# Metabolites in kidney of sedentary adult male F344 rats (reversed-phase LC-MS, negative mode)

Adult male Fischer 344 rats served as sedentary controls in an endurance training study and spent eight weeks on a treadmill that was not moving, following the trained rats' schedule. Their kidneys were collected, powdered and extracted. Acidic small molecules were then measured by reversed-phase liquid chromatography with negative-ion mass spectrometry.

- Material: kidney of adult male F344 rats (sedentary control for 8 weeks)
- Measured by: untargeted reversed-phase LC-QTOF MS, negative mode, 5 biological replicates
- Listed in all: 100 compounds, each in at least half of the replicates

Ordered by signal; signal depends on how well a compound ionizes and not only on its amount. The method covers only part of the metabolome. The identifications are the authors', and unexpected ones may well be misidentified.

Rank,Name,Seen in
1,AMP,5/5
2,Taurocholic acid,5/5
3,FA 20:4,5/5
4,FA 18:1,5/5
5,DHA,5/5
6,FA 18:2,5/5
7,Taurohyocholic acid,5/5
8,FA 16:0,5/5
9,Taurine,5/5
10,EPA,5/5
11,FA 22:5,5/5
12,FA 22:4,5/5
13,FA 18:0,5/5
14,FA 16:1,5/5
15,Hippuric acid,5/5
16,FA 18:3,5/5
17,Glycocholic acid,5/5
18,Glycohyocholic acid,5/5
19,Uric acid,5/5
20,Uridine,5/5
21,FA 20:2,5/5
22,FA 20:1,5/5
23,FA 20:3,5/5
24,Citric acid,5/5
25,Tryptophan,5/5
26,Phenylalanine,5/5
27,FA 14:0,5/5
28,Maleic acid,5/5
29,Lactic acid,5/5
30,Tauro-alpha-muricholic acid,5/5
31,Tauromuricholic acid,5/5
32,Tauro-alpha-muricholic acid or Tauro-beta-muricholic acid,5/5
33,Xanthosine,5/5
34,FA 17:0,5/5
35,alpha-Muricholic acid,5/5
36,beta-Muricholic acid,5/5
37,Sphingosine 1-phosphate,5/5
38,gamma-Glutamylleucine,5/5
39,Tauroursodeoxycholic acid,5/5
40,Taurohyodeoxycholic acid,5/5
41,Malic acid,5/5
42,Taurodeoxycholic acid,5/5
43,2-Hydroxybutyric acid,5/5
44,FA 19:1,5/5
45,FA 16:0;O,5/5
46,FA 22:3,5/5
47,Glycodeoxycholic acid,5/5
48,Succinic acid,5/5
49,Taurochenodeoxycholic acid,4/5
50,Glutamic acid,5/5
51,Histidine,5/5
52,Aspartic acid,5/5
53,LPA 16:0,4/5
54,FA 11:1;O2,5/5
55,Deoxycholic acid,5/5
56,FA 24:1,5/5
57,FA 14:0;O,5/5
58,FA 14:1,5/5
59,FA 20:0,5/5
60,FA 18:4,5/5
61,FA 14:2,5/5
62,Phenylacetic acid,5/5
63,3-Hydroxybutyric acid,5/5
64,omega-Muricholic acid,5/5
65,Cholic acid,5/5
66,Glutamine,5/5
67,FA 12:0,5/5
68,FA 24:0,5/5
69,FA 17:1;O2,5/5
70,gamma-Glutamylisoleucine,5/5
71,Glutaric acid,5/5
72,N-Methylaspartic acid,5/5
73,Glycochenodeoxycholic acid,5/5
74,cis-Aconitic acid,5/5
75,FA 12:0;O,5/5
76,Hydroxyphenyllactic acid,5/5
77,Serine,5/5
78,LPA 18:1,4/5
79,Ursodeoxycholic acid,5/5
80,Hydroxyindoleacetic acid,4/5
81,N-Acetylleucine,5/5
82,3-Methylxanthine,5/5
83,Hyodeoxycholic acid,5/5
84,Indoleacrylic acid,5/5
85,FA 22:0,5/5
86,Phenyllactic acid,5/5
87,Phenylacetylglutamine,5/5
88,Kynurenic acid,5/5
89,"1,3-Dimethyluric acid",5/5
90,FA 8:0;O,5/5
91,Salicyluric acid,5/5
92,Androsterone sulfate,5/5
93,Glycohyodeoxycholic acid,4/5
94,Glycoursodeoxycholic acid,5/5
95,Threonine,5/5
96,3-Methyl-2-oxopentanoic acid,5/5
97,FA 12:1,4/5
98,4-Methyl-2-oxopentanoic acid,5/5
99,Chenodeoxycholic acid,5/5
100,Tyrosine,5/5

AMP, taurocholic acid and long-chain polyunsaturated fatty acids such as arachidonic acid lead the list. Taurine and hippuric acid, a gut microbial and dietary conjugate that the kidney clears, are also prominent. Bile acids detected in the kidney largely reflect what circulates in blood.